Chi3l1 Chitinase-3-like protein 1, Mus musculus

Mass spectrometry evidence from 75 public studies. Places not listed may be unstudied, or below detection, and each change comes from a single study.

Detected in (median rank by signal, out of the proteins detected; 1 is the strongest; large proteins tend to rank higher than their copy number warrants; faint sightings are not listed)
- bronchoalveolar lavage fluid	#24 of 320 (5 studies, 14 to 31)
- Hoxb8-derived neutrophils	#120 of 3900 (1 study)
- bone marrow neutrophils	#240 of 3700 (4 studies, 100 to 340)
- blood myeloid cells	#320 of 6000 (1 study)
- lung neutrophils	#290 of 4000 (2 studies, 120 to 470)
- saliva	#310 of 2700 (1 study)
- synovial fluid	#260 of 2000 (1 study)
- bone marrow myeloid cells	#110 of 300 (1 study)
- cerebrospinal fluid	#280 of 1500 (6 studies, 180 to 400)
- calvaria	#520 of 4600 (1 study)
- forearm bone	#630 of 6400 (1 study)
- pelvis	#630 of 6100 (1 study)
- femur	#760 of 6200 (1 study)
- myeloid-derived suppressor cells	#220 of 340 (1 study)
- urine	#440 of 1300 (2 studies, 91 to 780)
- type II pneumocytes	#520 of 1600 (1 study)
- fetal liver HSPCs	#930 of 3800 (1 study)
- blood plasma	#660 of 1700 (2 studies, 630 to 700)
- bone marrow	#830 of 2600 (5 studies, 320 to 1100)
- lineage-negative bone marrow cells	#1100 of 4000 (1 study)
- lung	#1500 of 5700 (18 studies, middle half 900 to 2300)
- preosteoclasts	#1600 of 5600 (1 study)
- cecal contents (microbial community with Mus musculus)	#1200 of 1800 (1 study)
- alveolar type 2 cells	#2500 of 3700 (1 study)
- LM3 cells	#3300 of 5800 (1 study)
- colon	#5100 of 9400 (2 studies, 4600 to 5500)
- stomach	#4700 of 7100 (1 study)
- spleen	#5300 of 8300 (5 studies, 3200 to 5800)
- mammary xenograft tumor (Homo sapiens with Mus musculus)	#5200 of 8300 (1 study)

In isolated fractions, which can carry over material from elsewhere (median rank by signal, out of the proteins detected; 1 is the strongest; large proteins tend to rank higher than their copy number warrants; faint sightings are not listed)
- bone marrow c-Kit+ cells, culture medium	#74 of 1000 (1 study)
- bone marrow neutrophils, neutrophil extracellular traps (Mus musculus with SFTS virus)	#170 of 4200 (1 study)
- bronchoalveolar lavage fluid, extracellular vesicles	#55 of 330 (1 study)
- bone marrow neutrophils, neutrophil extracellular traps	#230 of 4600 (1 study)
- cortical cultures, culture medium	#390 of 2500 (1 study)
- lung, soluble fraction	#530 of 1900 (1 study)
- lung, extracellular vesicles	#620 of 2600 (1 study)
- astrocytes, culture medium	#990 of 3400 (1 study)

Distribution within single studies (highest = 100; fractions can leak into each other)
- lung 100
- bone marrow 100, lung 22, stomach 18, spleen 16

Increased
- adenine-induced chronic kidney disease vs control diet, both vehicle-treated [blood serum of adult male C57BL/6JCrl mice]: 2.6× (n=5)
- A30P alpha-synuclein transgenic vs wild type, at 18 months of age [cerebrospinal fluid of mice]: 2.5× (n=6)
- 18 months vs 3 months of age, A30P transgenic [cerebrospinal fluid of mice]: 3.6× (n=6)
- 5xFAD (isotype IgG) vs wild type (PBS) [cerebrospinal fluid of adult female mice]: 4.8× (n=5)
- RDEB vs wild type, 3-4 weeks old [forepaws of mice]: 22× (n=3)
- RDEB vs wild type, 10 weeks old [forepaws of mice]: 28× (n=3)
- day 4 neutrophils vs day 0 progenitors, control cells [neutrophils differentiated from mouse Hoxb8 cells for 4 days vs mouse Hoxb8 cell-derived progenitors, before differentiation]: 480× (n=3)
- Nedd4-2 conditional knockout vs control, both on vehicle food [lungs of adult mice with doxycycline-inducible Nedd4-2 deletion in lung epithelial cells and littermate controls]: 3× (n=8)
- LPS vs saline control [lung of adult male C57BL/6 mice]: 3.5× (n=3)
- LPS plus insulin vs saline control [lung of adult male C57BL/6 mice]: 2.8× (n=3)
- Pkp2 conditional knockout vs control [right ventricle of mice]: 1.8× (n=5)
- imiquimod with vehicle gel vs vehicle gel only [back skin of adult mice]: 14× (n=6)
- corneal abrasion (18 h) vs basal, in Pax6+/+ mice [tears of adult female mice]: quantified only in Female WT abraded (n=5)
- corneal abrasion (18 h) vs basal, in Pax6+/- mutant mice [tears of adult female mice]: 3.7× (n=5)
- corneal abrasion (18 h) vs basal, in Pax6+/- mutant mice [tears of adult male mice]: 3.8× (n=5)
- proximal tubule megalin deletion vs Cre-negative control, before cardiac arrest and CPR [24 h urine collections from adult LRP2(fl/fl);apoE-Cre mice]: 9× (n=2)

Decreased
- methyl beta-cyclodextrin (24 h) vs vehicle [membrane fraction of bone marrow cells from INR leukemic mice cultured ex vivo]: 2.6× (n=3)
- pirfenidone vs vehicle in Nedd4-2 conditional knockout mice [lungs of adult mice with doxycycline-inducible Nedd4-2 deletion in lung epithelial cells and littermate controls]: 1.7× (n=8)
- zileuton vs vehicle gel, both with imiquimod [back skin of adult mice]: 2× (n=6)
- cligosiban vs vehicle gel, both with imiquimod [back skin of adult mice]: 1.8× (n=6)

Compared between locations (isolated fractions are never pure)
- lung vs kidney [Mus musculus]: quantified only in lung (n=3)
- lung vs liver, ZT7 [Mus musculus nuclear extract]: quantified only in Lung ZT7 (n=3)